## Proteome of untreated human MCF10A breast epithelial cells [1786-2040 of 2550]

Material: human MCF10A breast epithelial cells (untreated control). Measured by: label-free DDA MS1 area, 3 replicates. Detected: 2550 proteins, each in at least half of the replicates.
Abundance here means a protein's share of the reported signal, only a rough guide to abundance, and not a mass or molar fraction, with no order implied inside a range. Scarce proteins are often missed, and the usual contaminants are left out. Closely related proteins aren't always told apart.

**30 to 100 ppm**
ABCF1, ATP-binding cassette sub-family F member 1 [Q8NE71]
ABCF2, ATP-binding cassette sub-family F member 2 [Q9UG63]
ABHD11, sn-1-specific diacylglycerol lipase ABHD11 [Q8NFV4]
ABI1, Abl interactor 1 [Q8IZP0]
ABT1, Activator of basal transcription 1 [Q9ULW3]
ACADSB, Short/branched chain specific acyl-CoA dehydrogenase, mitochondrial [P45954]
ADA, Adenosine deaminase [P00813]
ADISSP, Adipose-secreted signaling protein [Q9GZN8]
AGK, Acylglycerol kinase, mitochondrial [Q53H12]
AKR1C2, Aldo-keto reductase family 1 member C2 [P52895]
AP1G1, AP-1 complex subunit gamma-1 [O43747]
APIP, Methylthioribulose-1-phosphate dehydratase [Q96GX9]
APOOL, MICOS complex subunit MIC27 [Q6UXV4]
ARF4, ADP-ribosylation factor 4 [P18085]
ARFIP1, Arfaptin-1 [P53367]
ARL6IP4, ADP-ribosylation factor-like protein 6-interacting protein 4 [Q66PJ3]
ATP1A2, Sodium/potassium-transporting ATPase subunit alpha-2 [P50993]
ATP6V1D, V-type proton ATPase subunit D [Q9Y5K8]
AUTS2, Autism susceptibility gene 2 protein [Q8WXX7]
B3GAT3, Galactosylgalactosylxylosylprotein 3-beta-glucuronosyltransferase 3 [O94766]
BCAS1, Breast carcinoma-amplified sequence 1 [O75363]
BID, BH3-interacting domain death agonist [P55957]
BMS1, Ribosome biogenesis protein BMS1 homolog [Q14692]
C11orf68, UPF0696 protein C11orf68 [Q9H3H3]
C11orf98, Uncharacterized protein C11orf98 [E9PRG8]
C12orf57, Protein C10 [Q99622]
C8orf82, UPF0598 protein C8orf82 [Q6P1X6]
CARM1, Histone-arginine methyltransferase CARM1 [Q86X55]
CARS2, Probable cysteine--tRNA ligase, mitochondrial [Q9HA77]
CBFB, Core-binding factor subunit beta [Q13951]
CDC42BPB, Serine/threonine-protein kinase MRCK beta [Q9Y5S2]
CELF1, CUGBP Elav-like family member 1 [Q92879]
CETN2, Centrin-2 [P41208]
CLIC3, Chloride intracellular channel protein 3 [O95833]
CLPTM1, Putative lipid scramblase CLPTM1 [O96005]
COPS2, COP9 signalosome complex subunit 2 [P61201]
COPS7A, COP9 signalosome complex subunit 7a [Q9UBW8]
COPZ1, Coatomer subunit zeta-1 [P61923]
CPSF7, Cleavage and polyadenylation specificity factor subunit 7 [Q8N684]
CREB1, Cyclic AMP-responsive element-binding protein 1 [P16220]
CRYBG1, Beta/gamma crystallin domain-containing protein 1 [Q9Y4K1]
CSTF2, Cleavage stimulation factor subunit 2 [P33240]
CSTF3, Cleavage stimulation factor subunit 3 [Q12996]
DBR1, Lariat debranching enzyme [Q9UK59]
DCPS, m7GpppX diphosphatase [Q96C86]
DDX24, ATP-dependent RNA helicase DDX24 [Q9GZR7]
DDX27, Probable ATP-dependent RNA helicase DDX27 [Q96GQ7]
DDX39A, ATP-dependent RNA helicase DDX39A [O00148]
DDX50, ATP-dependent RNA helicase DDX50 [Q9BQ39]
DDX52, Probable ATP-dependent RNA helicase DDX52 [Q9Y2R4]
DERA, Deoxyribose-phosphate aldolase [Q9Y315]
DFFA, DNA fragmentation factor subunit alpha [O00273]
DHRS7, Dehydrogenase/reductase SDR family member 7 [Q9Y394]
DHX30, ATP-dependent RNA helicase DHX30 [Q7L2E3]
DIABLO, Diablo IAP-binding mitochondrial protein [Q9NR28]
DNAJA2, DnaJ homolog subfamily A member 2 [O60884]
DNAJB11, DnaJ homolog subfamily B member 11 [Q9UBS4]
DNASE2, Deoxyribonuclease-2-alpha [O00115]
DPM1, Dolichol-phosphate mannosyltransferase subunit 1 [O60762]
DUSP3, Dual specificity protein phosphatase 3 [P51452]
ECI2, Enoyl-CoA delta isomerase 2 [O75521]
ECPAS, Proteasome adapter and scaffold protein ECM29 [Q5VYK3]
EEA1, Early endosome antigen 1 [Q15075]
EEF1E1, Eukaryotic translation elongation factor 1 epsilon-1 [O43324]
EFHD2, EF-hand domain-containing protein D2 [Q96C19]
EIF2AK2, Interferon-induced, double-stranded RNA-activated protein kinase [P19525]
EIF2B5, Translation initiation factor eIF2B subunit epsilon [Q13144]
EIF4EBP1, Eukaryotic translation initiation factor 4E-binding protein 1 [Q13541]
ELAPOR1, Endosome/lysosome-associated apoptosis and autophagy regulator 1 [Q6UXG2]
EMC2, ER membrane protein complex subunit 2 [Q15006]
EMC4, ER membrane protein complex subunit 4 [Q5J8M3]
EMC8, ER membrane protein complex subunit 8 [O43402]
FAH, Fumarylacetoacetase [P16930]
FAHD2A, Oxaloacetate tautomerase FAHD2A, mitochondrial [Q96GK7]
FDFT1, Squalene synthase [P37268]
FLII, Protein flightless-1 homolog [Q13045]
FTSJ3, pre-rRNA 2'-O-ribose RNA methyltransferase FTSJ3 [Q8IY81]
GAA, Lysosomal alpha-glucosidase [P10253]
GAR1, H/ACA ribonucleoprotein complex subunit 1 [Q9NY12]
GCA, Grancalcin [P28676]
GGCT, Gamma-glutamylcyclotransferase [O75223]
GLB1, Beta-galactosidase [P16278]
GNPDA1, Glucosamine-6-phosphate deaminase 1 [P46926]
GNPNAT1, Glucosamine 6-phosphate N-acetyltransferase [Q96EK6]
GOLM1, Golgi membrane protein 1 [Q8NBJ4]
GSPT1, Eukaryotic peptide chain release factor GTP-binding subunit ERF3A [P15170]
HAGH, Hydroxyacylglutathione hydrolase, mitochondrial [Q16775]
HDHD5, Haloacid dehalogenase-like hydrolase domain-containing 5 [Q9BXW7]
HID1, Protein HID1 [Q8IV36]
HLA-A, HLA class I histocompatibility antigen, A alpha chain [P04439]
HMCES, Abasic site processing protein HMCES [Q96FZ2]
HSPA14, Heat shock 70 kDa protein 14 [Q0VDF9]
HSPA2, Heat shock-related 70 kDa protein 2 [P54652]
HSPB8, Heat shock protein beta-8 [Q9UJY1]
IGF2R, Cation-independent mannose-6-phosphate receptor [P11717]
IGSF3, Immunoglobulin superfamily member 3 [O75054]
IL18, Interleukin-18 [Q14116]
IMPDH1, Inosine-5'-monophosphate dehydrogenase 1 [P20839]
IST1, IST1 homolog [P53990]
ITGA5, Integrin alpha-5 [P08648]
KANK2, KN motif and ankyrin repeat domain-containing protein 2 [Q63ZY3]
KDM3B, Lysine-specific demethylase 3B [Q7LBC6]
KPNA3, Importin subunit alpha-4 [O00505]
KRI1, Protein KRI1 homolog [Q8N9T8]
LAMB1, Laminin subunit beta-1 [P07942]
LAS1L, Ribosomal biogenesis protein LAS1L [Q9Y4W2]
LEMD2, LEM domain-containing protein 2 [Q8NC56]
LRP1, Prolow-density lipoprotein receptor-related protein 1 [Q07954]
LSM4, U6 snRNA-associated Sm-like protein LSm4 [Q9Y4Z0]
LSM6, U6 snRNA-associated Sm-like protein LSm6 [P62312]
LUC7L, Putative RNA-binding protein Luc7-like 1 [Q9NQ29]
LUC7L3, Luc7-like protein 3 [O95232]
LYAR, Cell growth-regulating nucleolar protein [Q9NX58]
MAP2K2, Dual specificity mitogen-activated protein kinase kinase 2 [P36507]
MARCHF5, E3 ubiquitin-protein ligase MARCHF5 [Q9NX47]
MCCC1, Methylcrotonoyl-CoA carboxylase subunit alpha, mitochondrial [Q96RQ3]
MGMT, Methylated-DNA--protein-cysteine methyltransferase [P16455]
MMAB, Corrinoid adenosyltransferase MMAB [Q96EY8]
MMGT1, ER membrane protein complex subunit 5 [Q8N4V1]
MPRIP, Myosin phosphatase Rho-interacting protein [Q6WCQ1]
MRI1, Methylthioribose-1-phosphate isomerase [Q9BV20]
MRPL19, Large ribosomal subunit protein bL19m [P49406]
MRPL21, Large ribosomal subunit protein bL21m [Q7Z2W9]
MRPL28, Large ribosomal subunit protein bL28m [Q13084]
MRPL39, Large ribosomal subunit protein mL39 [Q9NYK5]
MRPL50, Large ribosomal subunit protein mL50 [Q8N5N7]
MRPL9, Large ribosomal subunit protein bL9m [Q9BYD2]
MRPS34, Small ribosomal subunit protein mS34 [P82930]
MRPS5, Small ribosomal subunit protein uS5m [P82675]
MRPS7, Small ribosomal subunit protein uS7m [Q9Y2R9]
MTX2, Metaxin-2 [O75431]
NAA15, N-alpha-acetyltransferase 15, NatA auxiliary subunit [Q9BXJ9]
NAGK, N-acetyl-D-glucosamine kinase [Q9UJ70]
NDRG3, Protein NDRG3 [Q9UGV2]
NDUFB11, NADH dehydrogenase [ubiquinone] 1 beta subcomplex subunit 11, mitochondrial [Q9NX14]
NDUFB5, NADH dehydrogenase [ubiquinone] 1 beta subcomplex subunit 5, mitochondrial [O43674]
NDUFS4, NADH dehydrogenase [ubiquinone] iron-sulfur protein 4, mitochondrial [O43181]
NIP7, 60S ribosome subunit biogenesis protein NIP7 homolog [Q9Y221]
NOC2L, Nucleolar complex protein 2 homolog [Q9Y3T9]
NOC3L, Nucleolar complex protein 3 homolog [Q8WTT2]
NOP16, Nucleolar protein 16 [Q9Y3C1]
NPLOC4, Nuclear protein localization protein 4 homolog [Q8TAT6]
NT5DC1, 5'-nucleotidase domain-containing protein 1 [Q5TFE4]
NUDCD1, NudC domain-containing protein 1 [Q96RS6]
NUDT1, Oxidized purine nucleoside triphosphate hydrolase [P36639]
NUDT2, Bis(5'-nucleosyl)-tetraphosphatase [asymmetrical] [P50583]
NUP35, Nucleoporin NUP35 [Q8NFH5]
NUP54, Nucleoporin p54 [Q7Z3B4]
NUP62, Nuclear pore glycoprotein p62 [P37198]
NXF1, Nuclear RNA export factor 1 [Q9UBU9]
OS9, Protein OS-9 [Q13438]
PAM16, Mitochondrial import inner membrane translocase subunit TIM16 [Q9Y3D7]
PAXX, Protein PAXX [Q9BUH6]
PCK2, Phosphoenolpyruvate carboxykinase [GTP], mitochondrial [Q16822]
PDHX, Pyruvate dehydrogenase protein X component, mitochondrial [O00330]
PELP1, Proline-, glutamic acid- and leucine-rich protein 1 [Q8IZL8]
PES1, Pescadillo homolog [O00541]
PFDN1, Prefoldin subunit 1 [O60925]
PGP, Glycerol-3-phosphate phosphatase [A6NDG6]
PIN4, Peptidyl-prolyl cis-trans isomerase NIMA-interacting 4 [Q9Y237]
PKP2, Plakophilin-2 [Q99959]
PLAA, Phospholipase A-2-activating protein [Q9Y263]
PLXNB2, Plexin-B2 [O15031]
PNO1, RNA-binding protein PNO1 [Q9NRX1]
POLR2E, DNA-directed RNA polymerases I, II, and III subunit RPABC1 [P19388]
POP1, Ribonucleases P/MRP protein subunit POP1 [Q99575]
PPIC, Peptidyl-prolyl cis-trans isomerase C [P45877]
PPIL1, Peptidyl-prolyl cis-trans isomerase-like 1 [Q9Y3C6]
PPP1R7, Protein phosphatase 1 regulatory subunit 7 [Q15435]
PPP2R5D, Serine/threonine-protein phosphatase 2A 56 kDa regulatory subunit delta isoform [Q14738]
PPP3CA, Protein phosphatase 3 catalytic subunit alpha [Q08209]
PPP4R2, Serine/threonine-protein phosphatase 4 regulatory subunit 2 [Q9NY27]
PPP4R3A, Serine/threonine-protein phosphatase 4 regulatory subunit 3A [Q6IN85]
PPP6C, Serine/threonine-protein phosphatase 6 catalytic subunit [O00743]
PQBP1, Polyglutamine-binding protein 1 [O60828]
PRCC, Proline-rich protein PRCC [Q92733]
PRKACA, cAMP-dependent protein kinase catalytic subunit alpha [P17612]
PRMT5, Protein arginine N-methyltransferase 5 [O14744]
PRPF4, U4/U6 small nuclear ribonucleoprotein Prp4 [O43172]
PRPSAP1, Phosphoribosyl pyrophosphate synthase-associated protein 1 [Q14558]
PRRC1, Protein PRRC1 [Q96M27]
PSMD8, 26S proteasome non-ATPase regulatory subunit 8 [P48556]
PTCD3, Small ribosomal subunit protein mS39 [Q96EY7]
PTGFRN, Prostaglandin F2 receptor negative regulator [Q9P2B2]
PTK2, Focal adhesion kinase 1 [Q05397]
PURB, Transcriptional regulator protein Pur-beta [Q96QR8]
PYCR1, Pyrroline-5-carboxylate reductase 1, mitochondrial [P32322]
PYGM, Glycogen phosphorylase, muscle form [P11217]
QPRT, Nicotinate-nucleotide pyrophosphorylase [carboxylating] [Q15274]
RAB1A, Ras-related protein Rab-1A [P62820]
RAB3GAP1, Rab3 GTPase-activating protein catalytic subunit [Q15042]
RAB5B, Ras-related protein Rab-5B [P61020]
RAB8B, Ras-related protein Rab-8B [Q92930]
RANBP3, Ran-binding protein 3 [Q9H6Z4]
RBM12, RNA-binding protein 12 [Q9NTZ6]
RBM3, RNA-binding protein 3 [P98179]
RBX1, E3 ubiquitin-protein ligase RBX1 [P62877]
RECQL, ATP-dependent DNA helicase Q1 [P46063]
RELA, Transcription factor p65 [Q04206]
RHOG, Rho-related GTP-binding protein RhoG [P84095]
RHOT2, Mitochondrial Rho GTPase 2 [Q8IXI1]
RMND1, Required for meiotic nuclear division protein 1 homolog [Q9NWS8]
RO60, RNA-binding protein RO60 [P10155]
ROMO1, Reactive oxygen species modulator 1 [P60602]
RPA2, Replication protein A 32 kDa subunit [P15927]
RPRD2, Regulation of nuclear pre-mRNA domain-containing protein 2 [Q5VT52]
RRP9, U3 small nucleolar RNA-interacting protein 2 [O43818]
SACM1L, Phosphatidylinositol-3-phosphatase SAC1 [Q9NTJ5]
SARG, Specifically androgen-regulated gene protein [Q9BW04]
SCAMP2, Secretory carrier-associated membrane protein 2 [O15127]
SCAMP4, Secretory carrier-associated membrane protein 4 [Q969E2]
SCARB1, Scavenger receptor class B member 1 [Q8WTV0]
SCRN1, Secernin-1 [Q12765]
SEC23IP, SEC23-interacting protein [Q9Y6Y8]
SEC62, Translocation protein SEC62 [Q99442]
SEH1L, Nucleoporin SEH1 [Q96EE3]
SEL1L, Protein sel-1 homolog 1 [Q9UBV2]
SKIC2, Superkiller complex protein 2 [Q15477]
SLC16A1, Monocarboxylate transporter 1 [P53985]
SLC5A6, Sodium-dependent multivitamin transporter [Q9Y289]
SMC1A, Structural maintenance of chromosomes protein 1A [Q14683]
SMU1, WD40 repeat-containing protein SMU1 [Q2TAY7]
SNW1, SNW domain-containing protein 1 [Q13573]
SNX27, Sorting nexin-27 [Q96L92]
SPAG9, C-Jun-amino-terminal kinase-interacting protein 4 [O60271]
SPR, Sepiapterin reductase [P35270]
SPTLC1, Serine palmitoyltransferase 1 [O15269]
SRP54, Signal recognition particle subunit SRP54 [P61011]
STAM, Signal transducing adapter molecule 1 [Q92783]
STAU1, Double-stranded RNA-binding protein Staufen homolog 1 [O95793]
STUB1, E3 ubiquitin-protein ligase CHIP [Q9UNE7]
SURF1, Surfeit locus protein 1 [Q15526]
TBCC, Tubulin-specific chaperone C [Q15814]
THEM6, Protein THEM6 [Q8WUY1]
THOC1, THO complex subunit 1 [Q96FV9]
THUMPD1, THUMP domain-containing protein 1 [Q9NXG2]
TIAL1, Nucleolysin TIAR [Q01085]
TIMM29, Mitochondrial import inner membrane translocase subunit Tim29 [Q9BSF4]
TMED2, Transmembrane emp24 domain-containing protein 2 [Q15363]
TMEM263, Transmembrane protein 263 [Q8WUH6]
TP53BP1, TP53-binding protein 1 [Q12888]
TPP2, Tripeptidyl-peptidase 2 [P29144]
TRA2A, Transformer-2 protein homolog alpha [Q13595]
TRIM16, Tripartite motif-containing protein 16 [O95361]
TWF2, Twinfilin-2 [Q6IBS0]
UBQLN1, Ubiquilin-1 [Q9UMX0]
USP15, Ubiquitin carboxyl-terminal hydrolase 15 [Q9Y4E8]
UTP15, U3 small nucleolar RNA-associated protein 15 homolog [Q8TED0]
UTP6, U3 small nucleolar RNA-associated protein 6 homolog [Q9NYH9]
VPS26A, Vacuolar protein sorting-associated protein 26A [O75436]
WDR75, WD repeat-containing protein 75 [Q8IWA0]
WDR77, Methylosome protein WDR77 [Q9BQA1]
XPNPEP1, Xaa-Pro aminopeptidase 1 [Q9NQW7]
YTHDF2, YTH domain-containing family protein 2 [Q9Y5A9]
ZC3H15, Zinc finger CCCH domain-containing protein 15 [Q8WU90]